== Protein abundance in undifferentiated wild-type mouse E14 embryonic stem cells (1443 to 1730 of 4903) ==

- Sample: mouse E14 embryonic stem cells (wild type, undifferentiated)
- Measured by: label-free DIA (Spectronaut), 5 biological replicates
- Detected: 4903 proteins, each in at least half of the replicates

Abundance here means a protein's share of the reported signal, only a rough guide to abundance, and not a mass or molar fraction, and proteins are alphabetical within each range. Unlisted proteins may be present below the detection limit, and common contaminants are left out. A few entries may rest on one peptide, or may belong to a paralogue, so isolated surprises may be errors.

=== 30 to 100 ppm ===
{"symbol": "Aar2", "protein id": "Q9D2V5", "name": "Protein AAR2 homolog"}
{"symbol": "Aatf", "protein id": "Q9JKX4", "name": "Protein AATF"}
{"symbol": "Acaa2", "protein id": "Q8BWT1", "name": "3-ketoacyl-CoA thiolase, mitochondrial"}
{"symbol": "Acad9", "protein id": "Q8JZN5", "name": "Complex I assembly factor ACAD9, mitochondrial"}
{"symbol": "Acads", "protein id": "Q07417", "name": "Short-chain specific acyl-CoA dehydrogenase, mitochondrial"}
{"symbol": "Acot9", "protein id": "Q9R0X4", "name": "Acyl-coenzyme A thioesterase 9, mitochondrial"}
{"symbol": "Acsl1", "protein id": "P41216", "name": "Long-chain-fatty-acid--CoA ligase 1"}
{"symbol": "Adprh", "protein id": "P54923", "name": "ADP-ribosylhydrolase ARH1"}
{"symbol": "Agbl2", "protein id": "Q8CDK2", "name": "Cytosolic carboxypeptidase 2"}
{"symbol": "Ago2", "protein id": "Q8CJG0", "name": "Protein argonaute-2"}
{"symbol": "Ahctf1", "protein id": "Q8CJF7", "name": "Protein ELYS"}
{"symbol": "Akap8", "protein id": "Q9DBR0", "name": "A-kinase anchor protein 8"}
{"symbol": "Akr1b7", "protein id": "P21300", "name": "Aldo-keto reductase family 1 member B7"}
{"symbol": "Aldh4a1", "protein id": "Q8CHT0", "name": "Delta-1-pyrroline-5-carboxylate dehydrogenase, mitochondrial"}
{"symbol": "Aldh7a1", "protein id": "Q9DBF1", "name": "Alpha-aminoadipic semialdehyde dehydrogenase"}
{"symbol": "Amt", "protein id": "Q8CFA2", "name": "Aminomethyltransferase, mitochondrial"}
{"symbol": "Ap1m1", "protein id": "P35585", "name": "AP-1 complex subunit mu-1"}
{"symbol": "Aqr", "protein id": "Q8CFQ3", "name": "RNA helicase aquarius"}
{"symbol": "Arpc5l", "protein id": "Q9D898", "name": "Actin-related protein 2/3 complex subunit 5-like protein"}
{"symbol": "Atm", "protein id": "Q62388", "name": "Serine-protein kinase ATM"}
{"symbol": "Atp6v0d1", "protein id": "P51863", "name": "V-type proton ATPase subunit d 1"}
{"symbol": "Atp6v1g1", "protein id": "Q9CR51", "name": "V-type proton ATPase subunit G 1"}
{"symbol": "Atrx", "protein id": "Q61687", "name": "Transcriptional regulator ATRX"}
{"symbol": "Aurkb", "protein id": "O70126", "name": "Aurora kinase B"}
{"symbol": "Cab39", "protein id": "Q06138", "name": "Calcium-binding protein 39"}
{"symbol": "Cand2", "protein id": "Q6ZQ73", "name": "Cullin-associated NEDD8-dissociated protein 2"}
{"symbol": "Carm1", "protein id": "Q9WVG6", "name": "Histone-arginine methyltransferase CARM1"}
{"symbol": "Ccar2", "protein id": "Q8VDP4", "name": "Cell cycle and apoptosis regulator protein 2"}
{"symbol": "Ccdc124", "protein id": "Q9D8X2", "name": "Coiled-coil domain-containing protein 124"}
{"symbol": "Cd9", "protein id": "P40240", "name": "CD9 antigen"}
{"symbol": "Cdc23", "protein id": "Q8BGZ4", "name": "Cell division cycle protein 23 homolog"}
{"symbol": "Cdca8", "protein id": "Q8BHX3", "name": "Borealin"}
{"symbol": "Cdk4", "protein id": "P30285", "name": "Cyclin-dependent kinase 4"}
{"symbol": "Celf1", "protein id": "P28659", "name": "CUGBP Elav-like family member 1"}
{"symbol": "Cenpv", "protein id": "Q9CXS4", "name": "Centromere protein V"}
{"symbol": "Chaf1b", "protein id": "Q9D0N7", "name": "Chromatin assembly factor 1 subunit B"}
{"symbol": "Chchd4", "protein id": "Q8VEA4", "name": "Mitochondrial intermembrane space import and assembly protein 40"}
{"symbol": "Chmp3", "protein id": "Q9CQ10", "name": "Charged multivesicular body protein 3"}
{"symbol": "Chtop", "protein id": "Q9CY57", "name": "Chromatin target of PRMT1 protein"}
{"symbol": "Cisd1", "protein id": "Q91WS0", "name": "CDGSH iron-sulfur domain-containing protein 1"}
{"symbol": "Ckap5", "protein id": "A2AGT5", "name": "Cytoskeleton-associated protein 5"}
{"symbol": "Clic1", "protein id": "Q9Z1Q5", "name": "Chloride intracellular channel protein 1"}
{"symbol": "Cnbp", "protein id": "P53996", "name": "CCHC-type zinc finger nucleic acid binding protein"}
{"symbol": "Coil", "protein id": "Q5SU73", "name": "Coilin"}
{"symbol": "Cpne1", "protein id": "Q8C166", "name": "Copine-1"}
{"symbol": "Cpsf1", "protein id": "Q9EPU4", "name": "Cleavage and polyadenylation specificity factor subunit 1"}
{"symbol": "Cpsf2", "protein id": "O35218", "name": "Cleavage and polyadenylation specificity factor subunit 2"}
{"symbol": "Cpsf3", "protein id": "Q9QXK7", "name": "Cleavage and polyadenylation specificity factor subunit 3"}
{"symbol": "Cpsf7", "protein id": "Q8BTV2", "name": "Cleavage and polyadenylation specificity factor subunit 7"}
{"symbol": "Crip1", "protein id": "P63254", "name": "Cysteine-rich protein 1"}
{"symbol": "Crip2", "protein id": "Q9DCT8", "name": "Cysteine-rich protein 2"}
{"symbol": "Crmp1", "protein id": "P97427", "name": "Dihydropyrimidinase-related protein 1"}
{"symbol": "Crnkl1", "protein id": "P63154", "name": "Crooked neck-like protein 1"}
{"symbol": "Csad", "protein id": "Q9DBE0", "name": "Cysteine sulfinic acid decarboxylase"}
{"symbol": "Csnk2a2", "protein id": "O54833", "name": "Casein kinase II subunit alpha'"}
{"symbol": "Csnk2b", "protein id": "P67871", "name": "Casein kinase II subunit beta"}
{"symbol": "Cul1", "protein id": "Q9WTX6", "name": "Cullin-1"}
{"symbol": "Cul3", "protein id": "Q9JLV5", "name": "Cullin-3"}
{"symbol": "Cul5", "protein id": "Q9D5V5", "name": "Cullin-5"}
{"symbol": "Cwc27", "protein id": "Q3TKY6", "name": "Spliceosome-associated protein CWC27 homolog"}
{"symbol": "Dbnl", "protein id": "Q62418", "name": "Drebrin-like protein"}
{"symbol": "Dcaf13", "protein id": "Q6PAC3", "name": "DDB1- and CUL4-associated factor 13"}
{"symbol": "Dctn2", "protein id": "Q99KJ8", "name": "Dynactin subunit 2"}
{"symbol": "Ddah1", "protein id": "Q9CWS0", "name": "N(G),N(G)-dimethylarginine dimethylaminohydrolase 1"}
{"symbol": "Ddi2", "protein id": "A2ADY9", "name": "Protein DDI1 homolog 2"}
{"symbol": "Ddx51", "protein id": "Q6P9R1", "name": "ATP-dependent RNA helicase DDX51"}
{"symbol": "Ddx54", "protein id": "Q8K4L0", "name": "ATP-dependent RNA helicase DDX54"}
{"symbol": "Dhodh", "protein id": "O35435", "name": "Dihydroorotate dehydrogenase (quinone), mitochondrial"}
{"symbol": "Dhx30", "protein id": "Q99PU8", "name": "ATP-dependent RNA helicase DHX30"}
{"symbol": "Dimt1", "protein id": "Q9D0D4", "name": "Dimethyladenosine transferase"}
{"symbol": "Dlgap5", "protein id": "Q8K4R9", "name": "Disks large-associated protein 5"}
{"symbol": "Dnajb1", "protein id": "Q9QYJ3", "name": "DnaJ homolog subfamily B member 1"}
{"symbol": "Dnajb6", "protein id": "O54946", "name": "DnaJ homolog subfamily B member 6"}
{"symbol": "Dnajc10", "protein id": "Q9DC23", "name": "DnaJ homolog subfamily C member 10"}
{"symbol": "Dpf2", "protein id": "Q61103", "name": "Zinc finger protein ubi-d4"}
{"symbol": "Dpysl2", "protein id": "O08553", "name": "Dihydropyrimidinase-related protein 2"}
{"symbol": "Dr1", "protein id": "Q91WV0", "name": "Protein Dr1"}
{"symbol": "Dync1i2", "protein id": "O88487", "name": "Cytoplasmic dynein 1 intermediate chain 2"}
{"symbol": "Eci1", "protein id": "P42125", "name": "Enoyl-CoA delta isomerase 1, mitochondrial"}
{"symbol": "Eef1e1", "protein id": "Q9D1M4", "name": "Eukaryotic translation elongation factor 1 epsilon-1"}
{"symbol": "Elp3", "protein id": "Q9CZX0", "name": "Elongator complex protein 3"}
{"symbol": "Epb41l2", "protein id": "O70318", "name": "Band 4.1-like protein 2"}
{"symbol": "Epha2", "protein id": "Q03145", "name": "Ephrin type-A receptor 2"}
{"symbol": "Erlin2", "protein id": "Q8BFZ9", "name": "Erlin-2"}
{"symbol": "Erp44", "protein id": "Q9D1Q6", "name": "Endoplasmic reticulum resident protein 44"}
{"symbol": "Esd", "protein id": "Q9R0P3", "name": "S-formylglutathione hydrolase"}
{"symbol": "Exoc3", "protein id": "Q6KAR6", "name": "Exocyst complex component 3"}
{"symbol": "Exosc10", "protein id": "P56960", "name": "Exosome complex component 10"}
{"symbol": "Exosc4", "protein id": "Q921I9", "name": "Exosome complex component RRP41"}
{"symbol": "Exosc6", "protein id": "Q8BTW3", "name": "Exosome complex component MTR3"}
{"symbol": "Exosc7", "protein id": "Q9D0M0", "name": "Exosome complex exonuclease RRP42"}
{"symbol": "Exosc8", "protein id": "Q9D753", "name": "Exosome complex component RRP43"}
{"symbol": "Fabp5", "protein id": "Q05816", "name": "Fatty acid-binding protein 5"}
{"symbol": "Faf1", "protein id": "P54731", "name": "FAS-associated factor 1"}
{"symbol": "Faim", "protein id": "Q9WUD8", "name": "Fas apoptotic inhibitory molecule 1"}
{"symbol": "Fam91a1", "protein id": "Q3UVG3", "name": "Protein FAM91A1"}
{"symbol": "Fdps", "protein id": "Q920E5", "name": "Farnesyl pyrophosphate synthase"}
{"symbol": "Fermt2", "protein id": "Q8CIB5", "name": "Fermitin family homolog 2"}
{"symbol": "Fibp", "protein id": "Q9JI19", "name": "Acidic fibroblast growth factor intracellular-binding protein"}
{"symbol": "Fip1l1", "protein id": "Q9D824", "name": "Pre-mRNA 3'-end-processing factor FIP1"}
{"symbol": "Fis1", "protein id": "Q9CQ92", "name": "Mitochondrial fission 1 protein"}
{"symbol": "Fkbp2", "protein id": "P45878", "name": "Peptidyl-prolyl cis-trans isomerase FKBP2"}
{"symbol": "Gatad2b", "protein id": "Q8VHR5", "name": "Transcriptional repressor p66-beta"}
{"symbol": "Gins4", "protein id": "Q99LZ3", "name": "DNA replication complex GINS protein SLD5"}
{"symbol": "Glyr1", "protein id": "Q922P9", "name": "Cytokine-like nuclear factor N-PAC"}
{"symbol": "Gng5", "protein id": "Q80SZ7", "name": "Guanine nucleotide-binding protein G(I)/G(S)/G(O) subunit gamma-5"}
{"symbol": "Gnl1", "protein id": "P36916", "name": "Guanine nucleotide-binding protein-like 1"}
{"symbol": "Gnpnat1", "protein id": "Q9JK38", "name": "Glucosamine 6-phosphate N-acetyltransferase"}
{"symbol": "Grb2", "protein id": "Q60631", "name": "Growth factor receptor-bound protein 2"}
{"symbol": "Grhpr", "protein id": "Q91Z53", "name": "Glyoxylate reductase/hydroxypyruvate reductase"}
{"symbol": "Gtf2f1", "protein id": "Q3THK3", "name": "General transcription factor IIF subunit 1"}
{"symbol": "H2bc26/H2bu2", "protein id": "Q8CGP0", "name": "Histone H2B type 3-B"}
{"symbol": "Hirip3", "protein id": "Q8BLH7", "name": "HIRA-interacting protein 3"}
{"symbol": "Hnrnph2", "protein id": "P70333", "name": "Heterogeneous nuclear ribonucleoprotein H2"}
{"symbol": "Hsd17b11", "protein id": "Q9EQ06", "name": "Estradiol 17-beta-dehydrogenase 11"}
{"symbol": "Hspbp1", "protein id": "Q99P31", "name": "Hsp70-binding protein 1"}
{"symbol": "Hypk", "protein id": "Q9CR41", "name": "Huntingtin-interacting protein K"}
{"symbol": "Idh2", "protein id": "P54071", "name": "Isocitrate dehydrogenase [NADP], mitochondrial"}
{"symbol": "Igbp1", "protein id": "Q61249", "name": "Immunoglobulin-binding protein 1"}
{"symbol": "Impact", "protein id": "O55091", "name": "Protein IMPACT"}
{"symbol": "Ints1", "protein id": "Q6P4S8", "name": "Integrator complex subunit 1"}
{"symbol": "Jade1", "protein id": "Q6ZPI0", "name": "Protein Jade-1"}
{"symbol": "Jpt1", "protein id": "P97825", "name": "Jupiter microtubule associated homolog 1"}
{"symbol": "Kank4", "protein id": "Q6P9J5", "name": "KN motif and ankyrin repeat domain-containing protein 4"}
{"symbol": "Kdm1a", "protein id": "Q6ZQ88", "name": "Lysine-specific histone demethylase 1A"}
{"symbol": "Kif1b", "protein id": "Q60575", "name": "Kinesin-like protein KIF1B"}
{"symbol": "Kif2c", "protein id": "Q922S8", "name": "Kinesin-like protein KIF2C"}
{"symbol": "Kpna4", "protein id": "O35343", "name": "Importin subunit alpha-3"}
{"symbol": "Ktn1", "protein id": "Q61595", "name": "Kinectin"}
{"symbol": "Llph", "protein id": "Q9D945", "name": "Protein LLP homolog"}
{"symbol": "Lman1", "protein id": "Q9D0F3", "name": "Protein ERGIC-53"}
{"symbol": "Lrch4", "protein id": "Q921G6", "name": "Leucine-rich repeat and calponin homology domain-containing protein 4"}
{"symbol": "Lrp2", "protein id": "A2ARV4", "name": "Low-density lipoprotein receptor-related protein 2"}
{"symbol": "Lrpap1", "protein id": "P55302", "name": "Alpha-2-macroglobulin receptor-associated protein"}
{"symbol": "LRWD1", "protein id": "Q8BUI3", "name": "Leucine-rich repeat and WD repeat-containing protein 1"}
{"symbol": "Lsg1", "protein id": "Q3UM18", "name": "Large subunit GTPase 1 homolog"}
{"symbol": "M6pr", "protein id": "P24668", "name": "Cation-dependent mannose-6-phosphate receptor"}
{"symbol": "Manf", "protein id": "Q9CXI5", "name": "Mesencephalic astrocyte-derived neurotrophic factor"}
{"symbol": "Map2k1", "protein id": "P31938", "name": "Dual specificity mitogen-activated protein kinase kinase 1"}
{"symbol": "Mcmbp", "protein id": "Q8R3C0", "name": "Mini-chromosome maintenance complex-binding protein"}
{"symbol": "Mix23", "protein id": "Q8R3Q6", "name": "Protein MIX23"}
{"symbol": "Mov10", "protein id": "P23249", "name": "Putative helicase MOV-10"}
{"symbol": "Mphosph10", "protein id": "Q810V0", "name": "U3 small nucleolar ribonucleoprotein protein MPP10"}
{"symbol": "Mri1", "protein id": "Q9CQT1", "name": "Methylthioribose-1-phosphate isomerase"}
{"symbol": "Mrps23", "protein id": "Q8VE22", "name": "Small ribosomal subunit protein mS23"}
{"symbol": "Mrps27", "protein id": "Q8BK72", "name": "Small ribosomal subunit protein mS27"}
{"symbol": "Mrps34", "protein id": "Q9JIK9", "name": "Small ribosomal subunit protein mS34"}
{"symbol": "Mtap", "protein id": "Q9CQ65", "name": "S-methyl-5'-thioadenosine phosphorylase"}
{"symbol": "Mtco1", "protein id": "P00397", "name": "Cytochrome c oxidase subunit 1"}
{"symbol": "Mtpn", "protein id": "P62774", "name": "Myotrophin"}
{"symbol": "Mtx1", "protein id": "P47802", "name": "Metaxin-1"}
{"symbol": "Nae1", "protein id": "Q8VBW6", "name": "NEDD8-activating enzyme E1 regulatory subunit"}
{"symbol": "Nampt", "protein id": "Q99KQ4", "name": "Nicotinamide phosphoribosyltransferase"}
{"symbol": "Nanp", "protein id": "Q9CPT3", "name": "N-acylneuraminate-9-phosphatase"}
{"symbol": "Ncbp1", "protein id": "Q3UYV9", "name": "Nuclear cap-binding protein subunit 1"}
{"symbol": "Ncoa5", "protein id": "Q91W39", "name": "Nuclear receptor coactivator 5"}
{"symbol": "Ndufa13", "protein id": "Q9ERS2", "name": "NADH dehydrogenase [ubiquinone] 1 alpha subcomplex subunit 13"}
{"symbol": "Ndufa9", "protein id": "Q9DC69", "name": "NADH dehydrogenase [ubiquinone] 1 alpha subcomplex subunit 9, mitochondrial"}
{"symbol": "Ndufb10", "protein id": "Q9DCS9", "name": "NADH dehydrogenase [ubiquinone] 1 beta subcomplex subunit 10"}
{"symbol": "Ndufs8", "protein id": "Q8K3J1", "name": "NADH dehydrogenase [ubiquinone] iron-sulfur protein 8, mitochondrial"}
{"symbol": "Ndufv1", "protein id": "Q91YT0", "name": "NADH dehydrogenase [ubiquinone] flavoprotein 1, mitochondrial"}
{"symbol": "Nfyc", "protein id": "P70353", "name": "Nuclear transcription factor Y subunit gamma"}
{"symbol": "Nipsnap1", "protein id": "O55125", "name": "Protein NipSnap homolog 1"}
{"symbol": "Nisch", "protein id": "Q80TM9", "name": "Nischarin"}
{"symbol": "Nle1", "protein id": "Q8VEJ4", "name": "Notchless protein homolog 1"}
{"symbol": "Nmral1", "protein id": "Q8K2T1", "name": "NmrA-like family domain-containing protein 1"}
{"symbol": "Noc3l", "protein id": "Q8VI84", "name": "Nucleolar complex protein 3 homolog"}
{"symbol": "Nodal", "protein id": "P43021", "name": "Nodal"}
{"symbol": "Nol6", "protein id": "Q8R5K4", "name": "Nucleolar protein 6"}
{"symbol": "Nop9", "protein id": "Q8BMC4", "name": "Nucleolar protein 9"}
{"symbol": "Nrdc", "protein id": "Q8BHG1", "name": "Nardilysin"}
{"symbol": "Nsa2", "protein id": "Q9CR47", "name": "Ribosome biogenesis protein NSA2 homolog"}
{"symbol": "Nup160", "protein id": "Q9Z0W3", "name": "Nuclear pore complex protein Nup160"}
{"symbol": "Nup37", "protein id": "Q9CWU9", "name": "Nucleoporin Nup37"}
{"symbol": "Orc1", "protein id": "Q9Z1N2", "name": "Origin recognition complex subunit 1"}
{"symbol": "Orc3", "protein id": "Q9JK30", "name": "Origin recognition complex subunit 3"}
{"symbol": "Oxa1l", "protein id": "Q8BGA9", "name": "Mitochondrial inner membrane protein OXA1L"}
{"symbol": "Pacsin2", "protein id": "Q9WVE8", "name": "Protein kinase C and casein kinase substrate in neurons protein 2"}
{"symbol": "Pafah1b2", "protein id": "Q61206", "name": "Platelet-activating factor acetylhydrolase IB subunit alpha2"}
{"symbol": "Pafah1b3", "protein id": "Q61205", "name": "Platelet-activating factor acetylhydrolase IB subunit alpha1"}
{"symbol": "Pak2", "protein id": "Q8CIN4", "name": "Serine/threonine-protein kinase PAK 2"}
{"symbol": "Pdcd10", "protein id": "Q8VE70", "name": "Programmed cell death protein 10"}
{"symbol": "Pdcd6", "protein id": "P12815", "name": "Programmed cell death protein 6"}
{"symbol": "Pdcd6ip", "protein id": "Q9WU78", "name": "Programmed cell death 6-interacting protein"}
{"symbol": "Pdcl3", "protein id": "Q8BVF2", "name": "Phosducin-like protein 3"}
{"symbol": "Pde12", "protein id": "Q3TIU4", "name": "2',5'-phosphodiesterase 12"}
{"symbol": "Pds5a", "protein id": "Q6A026", "name": "Sister chromatid cohesion protein PDS5 homolog A"}
{"symbol": "Pepd", "protein id": "Q11136", "name": "Xaa-Pro dipeptidase"}
{"symbol": "Picalm", "protein id": "Q7M6Y3", "name": "Phosphatidylinositol-binding clathrin assembly protein"}
{"symbol": "Pikfyve", "protein id": "Q9Z1T6", "name": "1-phosphatidylinositol 3-phosphate 5-kinase"}
{"symbol": "Pin4", "protein id": "Q9CWW6", "name": "Peptidyl-prolyl cis-trans isomerase NIMA-interacting 4"}
{"symbol": "Pir", "protein id": "Q9D711", "name": "Pirin"}
{"symbol": "Pitrm1", "protein id": "Q8K411", "name": "Presequence protease, mitochondrial"}
{"symbol": "Pml", "protein id": "Q60953", "name": "Protein PML"}
{"symbol": "Pmpca", "protein id": "Q9DC61", "name": "Mitochondrial-processing peptidase subunit alpha"}
{"symbol": "Pno1", "protein id": "Q9CPS7", "name": "RNA-binding protein PNO1"}
{"symbol": "Polr2a", "protein id": "P08775", "name": "DNA-directed RNA polymerase II subunit RPB1"}
{"symbol": "Polr2c", "protein id": "P97760", "name": "DNA-directed RNA polymerase II subunit RPB3"}
{"symbol": "Ppie", "protein id": "Q9QZH3", "name": "Peptidyl-prolyl cis-trans isomerase E"}
{"symbol": "Ppp1r2", "protein id": "Q9DCL8", "name": "Protein phosphatase inhibitor 2"}
{"symbol": "Ppp2r1b", "protein id": "Q7TNP2", "name": "Serine/threonine-protein phosphatase 2A 65 kDa regulatory subunit A beta isoform"}
{"symbol": "Ppp2r5c", "protein id": "Q60996", "name": "Serine/threonine-protein phosphatase 2A 56 kDa regulatory subunit gamma isoform"}
{"symbol": "Prdx5", "protein id": "P99029", "name": "Peroxiredoxin-5, mitochondrial"}
{"symbol": "Psmd9", "protein id": "Q9CR00", "name": "26S proteasome non-ATPase regulatory subunit 9"}
{"symbol": "Psme2", "protein id": "P97372", "name": "Proteasome activator complex subunit 2"}
{"symbol": "Pum1", "protein id": "Q80U78", "name": "Pumilio homolog 1"}
{"symbol": "Pura", "protein id": "P42669", "name": "Transcriptional activator protein Pur-alpha"}
{"symbol": "Pwp1", "protein id": "Q99LL5", "name": "Periodic tryptophan protein 1 homolog"}
{"symbol": "Pycr1", "protein id": "Q922W5", "name": "Pyrroline-5-carboxylate reductase 1, mitochondrial"}
{"symbol": "Pycr3", "protein id": "Q9DCC4", "name": "Pyrroline-5-carboxylate reductase 3"}
{"symbol": "Qdpr", "protein id": "Q8BVI4", "name": "Dihydropteridine reductase"}
{"symbol": "Rab11b", "protein id": "P46638", "name": "Ras-related protein Rab-11B"}
{"symbol": "Rab14", "protein id": "Q91V41", "name": "Ras-related protein Rab-14"}
{"symbol": "Rab2a", "protein id": "P53994", "name": "Ras-related protein Rab-2A"}
{"symbol": "Rab9a", "protein id": "Q9R0M6", "name": "Ras-related protein Rab-9A"}
{"symbol": "Racgap1", "protein id": "Q9WVM1", "name": "Rac GTPase-activating protein 1"}
{"symbol": "Rad21", "protein id": "Q61550", "name": "Double-strand-break repair protein rad21 homolog"}
{"symbol": "Ranbp3", "protein id": "Q9CT10", "name": "Ran-binding protein 3"}
{"symbol": "Rbm28", "protein id": "Q8CGC6", "name": "RNA-binding protein 28"}
{"symbol": "Rexo2", "protein id": "Q9D8S4", "name": "Oligoribonuclease, mitochondrial"}
{"symbol": "Rida", "protein id": "P52760", "name": "2-iminobutanoate/2-iminopropanoate deaminase"}
{"symbol": "Rprd1b", "protein id": "Q9CSU0", "name": "Regulation of nuclear pre-mRNA domain-containing protein 1B"}
{"symbol": "Rps19bp1", "protein id": "Q8C6B9", "name": "Active regulator of SIRT1"}
{"symbol": "Rps6ka1", "protein id": "P18653", "name": "Ribosomal protein S6 kinase alpha-1"}
{"symbol": "Rrbp1", "protein id": "Q99PL5", "name": "Ribosome-binding protein 1"}
{"symbol": "Rsl24d1", "protein id": "Q99L28", "name": "Probable ribosome biogenesis protein RLP24"}
{"symbol": "Sart1", "protein id": "Q9Z315", "name": "U4/U6.U5 tri-snRNP-associated protein 1"}
{"symbol": "Sbds", "protein id": "P70122", "name": "Ribosome maturation protein SBDS"}
{"symbol": "Scfd1", "protein id": "Q8BRF7", "name": "Sec1 family domain-containing protein 1"}
{"symbol": "Scrib", "protein id": "Q80U72", "name": "Protein scribble homolog"}
{"symbol": "Sec11a", "protein id": "Q9R0P6", "name": "Signal peptidase complex catalytic subunit SEC11A"}
{"symbol": "Sec22b", "protein id": "O08547", "name": "Vesicle-trafficking protein SEC22b"}
{"symbol": "Sec61g", "protein id": "P60060", "name": "Protein transport protein Sec61 subunit gamma"}
{"symbol": "Seh1l", "protein id": "Q8R2U0", "name": "Nucleoporin SEH1"}
{"symbol": "Sf3b5", "protein id": "Q923D4", "name": "Splicing factor 3B subunit 5"}
{"symbol": "Sfxn3", "protein id": "Q91V61", "name": "Sideroflexin-3"}
{"symbol": "Shc4", "protein id": "Q6S5L9", "name": "SHC-transforming protein 4"}
{"symbol": "Sin3a", "protein id": "Q60520", "name": "Paired amphipathic helix protein Sin3a"}
{"symbol": "Slc2a1", "protein id": "P17809", "name": "Solute carrier family 2, facilitated glucose transporter member 1"}
{"symbol": "Slirp", "protein id": "Q9D8T7", "name": "SRA stem-loop-interacting RNA-binding protein, mitochondrial"}
{"symbol": "Smarce1", "protein id": "O54941", "name": "SWI/SNF-related matrix-associated actin-dependent regulator of chromatin subfamily E member 1"}
{"symbol": "Smndc1", "protein id": "Q8BGT7", "name": "Survival of motor neuron-related-splicing factor 30"}
{"symbol": "Sntb2", "protein id": "Q61235", "name": "Beta-2-syntrophin"}
{"symbol": "Snx1", "protein id": "Q9WV80", "name": "Sorting nexin-1"}
{"symbol": "Spag7", "protein id": "Q7TNE3", "name": "Sperm-associated antigen 7"}
{"symbol": "Srp9", "protein id": "P49962", "name": "Signal recognition particle 9 kDa protein"}
{"symbol": "Ss18", "protein id": "Q62280", "name": "Protein SSXT"}
{"symbol": "Ssbp1", "protein id": "Q9CYR0", "name": "Single-stranded DNA-binding protein, mitochondrial"}
{"symbol": "Stub1", "protein id": "Q9WUD1", "name": "E3 ubiquitin-protein ligase CHIP"}
{"symbol": "Suclg2", "protein id": "Q9Z2I8", "name": "Succinate--CoA ligase [GDP-forming] subunit beta, mitochondrial"}
{"symbol": "Suz12", "protein id": "Q80U70", "name": "Polycomb protein Suz12"}
{"symbol": "Sytl4", "protein id": "Q9R0Q1", "name": "Synaptotagmin-like protein 4"}
{"symbol": "Tenm4", "protein id": "Q3UHK6", "name": "Teneurin-4"}
{"symbol": "Tia1", "protein id": "P52912", "name": "Cytotoxic granule associated RNA binding protein TIA1"}
{"symbol": "Tigar", "protein id": "Q8BZA9", "name": "Fructose-2,6-bisphosphatase TIGAR"}
{"symbol": "Timeless", "protein id": "Q9R1X4", "name": "Protein timeless homolog"}
{"symbol": "Timm44", "protein id": "O35857", "name": "Mitochondrial import inner membrane translocase subunit TIM44"}
{"symbol": "Timm8b", "protein id": "P62077", "name": "Mitochondrial import inner membrane translocase subunit Tim8 B"}
{"symbol": "Tjp1", "protein id": "P39447", "name": "Tight junction protein 1"}
{"symbol": "Tln1", "protein id": "P26039", "name": "Talin-1"}
{"symbol": "Tmem11", "protein id": "Q8BK08", "name": "Transmembrane protein 11, mitochondrial"}
{"symbol": "Tmx2", "protein id": "Q9D710", "name": "Thioredoxin-related transmembrane protein 2"}
{"symbol": "Trim25", "protein id": "Q61510", "name": "E3 ubiquitin/ISG15 ligase TRIM25"}
{"symbol": "Trim71", "protein id": "Q1PSW8", "name": "E3 ubiquitin-protein ligase TRIM71"}
{"symbol": "Trnt1", "protein id": "Q8K1J6", "name": "CCA tRNA nucleotidyltransferase 1, mitochondrial"}
{"symbol": "Tsc22d1", "protein id": "P62500", "name": "TSC22 domain family protein 1"}
{"symbol": "Tuba1c", "protein id": "P68373", "name": "Tubulin alpha-1C chain"}
{"symbol": "Twf2", "protein id": "Q9Z0P5", "name": "Twinfilin-2"}
{"symbol": "Txndc12", "protein id": "Q9CQU0", "name": "Thioredoxin domain-containing protein 12"}
{"symbol": "Txndc5", "protein id": "Q91W90", "name": "Thioredoxin domain-containing protein 5"}
{"symbol": "Ubqln1", "protein id": "Q8R317", "name": "Ubiquilin-1"}
{"symbol": "Ubqln2", "protein id": "Q9QZM0", "name": "Ubiquilin-2"}
{"symbol": "Ufc1", "protein id": "Q9CR09", "name": "Ubiquitin-fold modifier-conjugating enzyme 1"}
{"symbol": "Uggt1", "protein id": "Q6P5E4", "name": "UDP-glucose:glycoprotein glucosyltransferase 1"}
{"symbol": "Uqcr10", "protein id": "Q8R1I1", "name": "Cytochrome b-c1 complex subunit 9"}
{"symbol": "Usp48", "protein id": "Q3V0C5", "name": "Ubiquitin carboxyl-terminal hydrolase 48"}
{"symbol": "Utp6", "protein id": "Q8VCY6", "name": "U3 small nucleolar RNA-associated protein 6 homolog"}
{"symbol": "Vrk1", "protein id": "Q80X41", "name": "Serine/threonine-protein kinase VRK1"}
{"symbol": "Wdr82", "protein id": "Q8BFQ4", "name": "WD repeat-containing protein 82"}
{"symbol": "Xpo4", "protein id": "Q9ESJ0", "name": "Exportin-4"}
{"symbol": "Xrn1", "protein id": "P97789", "name": "5'-3' exoribonuclease 1"}
{"symbol": "Xrn2", "protein id": "Q9DBR1", "name": "5'-3' exoribonuclease 2"}
{"symbol": "Yeats4", "protein id": "Q9CR11", "name": "YEATS domain-containing protein 4"}
{"symbol": "Ythdf2", "protein id": "Q91YT7", "name": "YTH domain-containing family protein 2"}
{"symbol": "Zc3h11a", "protein id": "Q6NZF1", "name": "Zinc finger CCCH domain-containing protein 11A"}
{"symbol": "Zc3h18", "protein id": "Q0P678", "name": "Zinc finger CCCH domain-containing protein 18"}
{"symbol": "Zc3hc1", "protein id": "Q80YV2", "name": "Zinc finger C3HC-type protein 1"}
{"symbol": "Zcchc8", "protein id": "Q9CYA6", "name": "Zinc finger CCHC domain-containing protein 8"}